## 6-Gingerol

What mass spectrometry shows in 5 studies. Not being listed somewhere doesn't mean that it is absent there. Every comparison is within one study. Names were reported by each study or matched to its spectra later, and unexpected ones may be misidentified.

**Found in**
juice (Beta vulgaris with Daucus carota with Malus domestica with Zingiber officinale with Citrus limon)	1 study
stool (Homo sapiens)	1 study
teriyaki sauce (microbial community)	1 study
salad dressing (food metagenome)	1 study
beverage (various beverage source organisms)	1 study